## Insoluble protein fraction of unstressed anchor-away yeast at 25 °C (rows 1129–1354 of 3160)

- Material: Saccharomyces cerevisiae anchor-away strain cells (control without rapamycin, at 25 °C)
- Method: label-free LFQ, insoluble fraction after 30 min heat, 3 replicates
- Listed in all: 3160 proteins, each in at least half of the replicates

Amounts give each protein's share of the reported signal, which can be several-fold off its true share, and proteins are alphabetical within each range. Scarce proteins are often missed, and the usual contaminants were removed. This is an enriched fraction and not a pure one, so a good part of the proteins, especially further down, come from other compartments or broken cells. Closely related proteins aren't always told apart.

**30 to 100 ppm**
- AAT1, Aspartate aminotransferase, mitochondrial [Q01802]
- ABP1, Actin-binding protein [P15891]
- ACL4, Assembly chaperone of RPL4 [Q03771]
- ADE12, Adenylosuccinate synthetase [P80210]
- ADE13, Adenylosuccinate lyase [Q05911]
- ADH6, NADP-dependent alcohol dehydrogenase 6 [Q04894]
- AFG3, Mitochondrial inner membrane m-AAA protease component YTA10 [P39925]
- AIM17, Probable oxidoreductase AIM17 [P23180]
- AIM24, Altered inheritance of mitochondria protein 24, mitochondrial [P47127]
- AIM36, Altered inheritance of mitochondria protein 36, mitochondrial [Q03798]
- AIM45, Probable electron transfer flavoprotein subunit alpha, mitochondrial [Q12480]
- ALE1, Lysophospholipid acyltransferase [Q08548]
- ALG12, Dol-P-Man:Man(7)GlcNAc(2)-PP-Dol alpha-1,6-mannosyltransferase [P53730]
- ALG5, Dolichyl-phosphate beta-glucosyltransferase [P40350]
- ANR2, Uncharacterized protein ANR2 [P36090]
- APL4, AP-1 complex subunit gamma-1 [Q12028]
- APL6, AP-3 complex subunit beta [P46682]
- ARE2, Sterol O-acyltransferase 2 [P53629]
- ARL1, ADP-ribosylation factor-like protein 1 [P38116]
- ARP2, Actin-related protein 2 [P32381]
- ARP9, Actin-like protein ARP9 [Q05123]
- ATF2, Alcohol O-acetyltransferase 2 [P53296]
- ATG34, Autophagy-related protein 34 [Q12292]
- AVT1, Vacuolar amino acid transporter 1 [P47082]
- BAP2, Leu/Val/Ile amino-acid permease [P38084]
- CAF120, CCR4-NOT transcriptional complex subunit CAF120 [P53836]
- CAF40, Protein CAF40 [P53829]
- CBP6, Cytochrome B pre-mRNA-processing protein 6 [P07253]
- CCW14, Covalently-linked cell wall protein 14 [O13547]
- CDC53, Cell division control protein 53 [Q12018]
- CHO1, CDP-diacylglycerol--serine O-phosphatidyltransferase [P08456]
- CHS2, Chitin synthase 2 [P14180]
- CHS3, Chitin synthase 3 [P29465]
- CIS3, Cell wall mannoprotein CIS3 [P47001]
- CMS1, Protein CMS1 [Q07897]
- COX13, Cytochrome c oxidase subunit 13, mitochondrial [P32799]
- COX20, Cytochrome c oxidase assembly protein COX20, mitochondrial [Q04935]
- CPA2, Carbamoyl phosphate synthase arginine-specific large chain [P03965]
- CRZ1, Transcriptional regulator CRZ1 [P53968]
- CSE1, Importin alpha re-exporter [P33307]
- CTP1, Tricarboxylate transport protein [P38152]
- CTR9, RNA polymerase-associated protein CTR9 [P89105]
- CWH43, Protein CWH43 [P25618]
- DBP8, ATP-dependent RNA helicase DBP8 [P38719]
- DFM1, DER1-like family member protein 1 [Q12743]
- DIP5, Dicarboxylic amino acid permease [P53388]
- DNM1, Dynamin-related protein DNM1 [P54861]
- DOP1, Protein DOP1 [Q03921]
- DPH6, Diphthine--ammonia ligase [Q12429]
- DRS2, Phospholipid-transporting ATPase DRS2 [P39524]
- ECM29, Proteasome component ECM29 [P38737]
- EFM1, Protein-lysine N-methyltransferase EFM1 [P38732]
- ELP2, Elongator complex protein 2 [P42935]
- EMP46, Protein EMP46 [Q12396]
- ENV9, Probable oxidoreductase ENV9 [Q08651]
- ERG12, Mevalonate kinase [P07277]
- ESC1, Silent chromatin protein ESC1 [Q03661]
- ESF1, Pre-rRNA-processing protein ESF1 [Q06344]
- EXG1, Glucan 1,3-beta-glucosidase I/II [P23776]
- EXP1, ER export of PMA1 protein 1 [Q07541]
- FAT1, Very long-chain fatty acid transport protein [P38225]
- FCY2, Purine-cytosine permease FCY2 [P17064]
- FMP27, Protein FMP27, mitochondrial [Q06179]
- FUI1, Uridine permease [P38196]
- GBP2, Serine/arginine (SR)-type shuttling mRNA binding protein GBP2 [P25555]
- GCD1, Translation initiation factor eIF2B subunit gamma [P09032]
- GCD10, tRNA (adenine(58)-N(1))-methyltransferase non-catalytic subunit TRM6 [P41814]
- GCN3, Translation initiation factor eIF2B subunit alpha [P14741]
- GCV2, Glycine dehydrogenase (decarboxylating), mitochondrial [P49095]
- GDI1, Rab GDP-dissociation inhibitor [P39958]
- GET4, Golgi to ER traffic protein 4 [Q12125]
- GPT2, Glycerol-3-phosphate O-acyltransferase 2 [P36148]
- HEK2, Heterogeneous nuclear rnp K-like protein 2 [P38199]
- HEL2, E3 ubiquitin-protein ligase HEL2 [Q05580]
- HEM15, Ferrochelatase, mitochondrial [P16622]
- HLJ1, Protein HLJ1 [P48353]
- HMG2, 3-hydroxy-3-methylglutaryl-coenzyme A reductase 2 [P12684]
- HNT1, Adenosine 5'-monophosphoramidase HNT1 [Q04344]
- HOG1, Mitogen-activated protein kinase HOG1 [P32485]
- HRI1, Protein HRI1 [Q05905]
- HRR25, Casein kinase I homolog HRR25 [P29295]
- HSP78, Heat shock protein 78, mitochondrial [P33416]
- IDI1, Isopentenyl-diphosphate delta-isomerase [P15496]
- IMD2, Inosine-5'-monophosphate dehydrogenase 2 [P38697]
- IMG1, Large ribosomal subunit protein bL19m [P25626]
- INP53, Polyphosphatidylinositol phosphatase INP53 [Q12271]
- ISC1, Inositol phosphosphingolipids phospholipase C [P40015]
- IVY1, Protein IVY1 [Q04934]
- JIP5, WD repeat-containing protein JIP5 [Q06214]
- KEI1, Inositol phosphorylceramide synthase regulatory subunit KEI1 [Q06346]
- KEL1, Kelch repeat-containing protein 1 [P38853]
- KEX1, Pheromone-processing carboxypeptidase KEX1 [P09620]
- LAC1, Ceramide synthase LAC1 [P28496]
- LCP5, U3 small nucleolar ribonucleoprotein protein LCP5 [P40079]
- LOA1, Lysophosphatidic acid:oleoyl-CoA acyltransferase 1 [Q06508]
- LSB3, LAS seventeen-binding protein 3 [P43603]
- LSC1, Succinate--CoA ligase [ADP-forming] subunit alpha, mitochondrial [P53598]
- LYS21, Homocitrate synthase, mitochondrial [Q12122]
- LYS9, Saccharopine dehydrogenase [NADP(+), L-glutamate-forming] [P38999]
- MAM33, Mitochondrial acidic protein MAM33 [P40513]
- MCD4, GPI ethanolamine phosphate transferase 1 [P36051]
- MDJ1, DnaJ homolog 1, mitochondrial [P35191]
- MDM20, N-terminal acetyltransferase B complex subunit MDM20 [Q12387]
- MIC26, MICOS subunit MIC26 [P50087]
- MNR2, Manganese resistance protein MNR2 [P35724]
- MON2, Protein MON2 [P48563]
- MOT2, General negative regulator of transcription subunit 4 [P34909]
- MRP7, Large ribosomal subunit protein bL27m [P12687]
- MRP8, Uncharacterized protein MRP8 [P35719]
- MRPL17, Large ribosomal subunit protein mL46 [P36528]
- MRPL4, Large ribosomal subunit protein uL29m [P36517]
- MRPS17, Small ribosomal subunit protein uS17m [Q03246]
- MRPS35, Small ribosomal subunit protein mS45 [P53292]
- NDC1, Nucleoporin NDC1 [P32500]
- NEO1, Phospholipid-transporting ATPase NEO1 [P40527]
- NIF3, NGG1-interacting factor 3 [P53081]
- NPT1, Nicotinate phosphoribosyltransferase [P39683]
- NUP100, Nucleoporin NUP100/NSP100 [Q02629]
- NUP82, Nucleoporin NUP82 [P40368]
- NUP85, Nucleoporin NUP85 [P46673]
- OCH1, Initiation-specific alpha-1,6-mannosyltransferase [P31755]
- OPY1, Pleckstrin homology domain protein OPY1 [P38271]
- ORM1, Protein ORM1 [P53224]
- OSH2, Oxysterol-binding protein homolog 2 [Q12451]
- OSH3, Oxysterol-binding protein homolog 3 [P38713]
- PAL1, Protein PAL1 [Q05518]
- PAT1, Deadenylation-dependent mRNA-decapping factor PAT1 [P25644]
- PBR1, Uncharacterized oxidoreductase YNL181W [P53878]
- PBY1, Probable tubulin--tyrosine ligase PBY1 [P38254]
- PCT1, Choline-phosphate cytidylyltransferase [P13259]
- PEX30, Peroxisomal membrane protein PEX30 [Q06169]
- PFY1, Profilin [P07274]
- PGM2, Phosphoglucomutase 2 [P37012]
- PHO8, Repressible alkaline phosphatase [P11491]
- PHO86, Inorganic phosphate transporter PHO86 [P46956]
- PHO90, Low-affinity phosphate transporter PHO90 [P39535]
- PIC2, Mitochondrial phosphate carrier protein 2 [P40035]
- PMC1, Calcium-transporting ATPase 2 [P38929]
- PNC1, Nicotinamidase [P53184]
- PPZ1, Serine/threonine-protein phosphatase PP-Z1 [P26570]
- PRE3, Proteasome subunit beta type-1 [P38624]
- PRX1, Peroxiredoxin PRX1, mitochondrial [P34227]
- PSP2, Protein PSP2 [P50109]
- PTM1, Membrane protein PTM1 [P32857]
- PUF3, mRNA-binding protein PUF3 [Q07807]
- PUP1, Proteasome subunit beta type-2 [P25043]
- PUP3, Proteasome subunit beta type-3 [P25451]
- PUS7, Multisubstrate pseudouridine synthase 7 [Q08647]
- PUT2, Delta-1-pyrroline-5-carboxylate dehydrogenase, mitochondrial [P07275]
- PXR1, Protein PXR1 [P53335]
- RAD23, UV excision repair protein RAD23 [P32628]
- RAP1, DNA-binding protein RAP1 [P11938]
- RDL1, Thiosulfate:glutathione sulfurtransferase [Q12305]
- REI1, Cytoplasmic 60S subunit biogenesis factor REI1 [P38344]
- RER1, Protein RER1 [P25560]
- RET2, Coatomer subunit delta [P43621]
- RFC1, Replication factor C subunit 1 [P38630]
- RFC4, Replication factor C subunit 4 [P40339]
- RIO2, Serine/threonine-protein kinase RIO2 [P40160]
- RPB5, DNA-directed RNA polymerases I, II, and III subunit RPABC1 [P20434]
- RPB8, DNA-directed RNA polymerases I, II, and III subunit RPABC3 [P20436]
- RPC82, DNA-directed RNA polymerase III subunit RPC3 [P32349]
- RPD3, Histone deacetylase RPD3 [P32561]
- RPL15B, Large ribosomal subunit protein eL15B [P54780]
- RPL31B, Large ribosomal subunit protein eL31B [P0C2H9]
- RPN12, 26S proteasome regulatory subunit RPN12 [P32496]
- RPN13, 26S proteasome regulatory subunit RPN13 [O13563]
- RPO26, DNA-directed RNA polymerases I, II, and III subunit RPABC2 [P20435]
- RRP15, Ribosomal RNA-processing protein 15 [Q06511]
- RRP43, Exosome complex component RRP43 [P25359]
- RSC2, Chromatin structure-remodeling complex subunit RSC2 [Q06488]
- RSC58, Chromatin structure-remodeling complex protein RSC58 [Q07979]
- RSC9, Chromatin structure-remodeling complex subunit RSC9 [Q03124]
- RSM23, Small ribosomal subunit protein mS29 [Q01163]
- RSM7, Small ribosomal subunit protein uS7m [P47150]
- RSR1, Ras-related protein RSR1 [P13856]
- RTF1, RNA polymerase-associated protein RTF1 [P53064]
- RTT10, tRNA (34-2'-O)-methyltransferase regulator RTT10 [Q08924]
- SAM2, S-adenosylmethionine synthase 2 [P19358]
- SAM3, S-adenosylmethionine permease SAM3 [Q08986]
- SAM50, Sorting assembly machinery 50 kDa subunit [P53969]
- SAN1, Protein SAN1 [P22470]
- SBA1, Co-chaperone protein SBA1 [P28707]
- SCD6, Protein SCD6 [P45978]
- SCJ1, DnaJ-related protein SCJ1 [P25303]
- SEC15, Exocyst complex component SEC15 [P22224]
- SEC28, Coatomer subunit epsilon [P40509]
- SEC65, Signal recognition particle subunit SEC65 [P29478]
- SEC72, Translocation protein SEC72 [P39742]
- SED5, Integral membrane protein SED5 [Q01590]
- SER33, D-3-phosphoglycerate dehydrogenase 2 [P40510]
- SFB2, SED5-binding protein 2 [P53953]
- SHS1, Seventh homolog of septin 1 [Q07657]
- SMF3, Iron transporter SMF3 [Q12078]
- SMY2, Protein SMY2 [P32909]
- SPA2, Protein SPA2 [P23201]
- SPC110, Spindle pole body component 110 [P32380]
- SRM1, Guanine nucleotide exchange factor SRM1 [P21827]
- SRP54, Signal recognition particle subunit SRP54 [P20424]
- STE18, Guanine nucleotide-binding protein subunit gamma [P18852]
- SVP26, Protein SVP26 [P38869]
- TAF12, SAGA complex/transcription factor TFIID complex subunit TAF12 [Q03761]
- TIM13, Mitochondrial import inner membrane translocase subunit TIM13 [P53299]
- TIP20, Protein transport protein TIP20 [P33891]
- TPM1, Tropomyosin-1 [P17536]
- TRP2, Anthranilate synthase component 1 [P00899]
- TUB3, Tubulin alpha-3 chain [P09734]
- TUM1, Thiosulfate sulfurtransferase TUM1 [Q08686]
- UBP6, Ubiquitin carboxyl-terminal hydrolase 6 [P43593]
- UBX2, UBX domain-containing protein 2 [Q04228]
- UTP11, U3 small nucleolar RNA-associated protein 11 [P34247]
- VOA1, V0 assembly protein 1 [P53262]
- VPS64, Vacuolar protein sorting-associated protein 64 [Q03944]
- VPS74, Vacuolar protein sorting-associated protein 74 [Q06385]
- VSB1, Vacuolar basic amino acid transporter VSB1 [P53273]
- VTC5, Vacuole transporter chaperone complex subunit 5 [P38966]
- YDL012C, Lipid-anchored protein YDL012C [Q12489]
- YDR476C, Uncharacterized protein YDR476C [Q03362]
- YIM1, Protein YIM1 [P28625]
- YMC1, Mitochondrial glycine transporter YMC1 [P32331]
- YMR295C, Uncharacterized protein YMR295C [Q03559]
- YMR315W, Uncharacterized protein YMR315W [Q04869]
- YPK9, Vacuolar cation-transporting ATPase YPK9 [Q12697]
- YPL245W, Uncharacterized protein YPL245W [Q12179]
- YPT32, GTP-binding protein YPT32/YPT11 [P51996]
- YPT6, GTP-binding protein YPT6 [Q99260]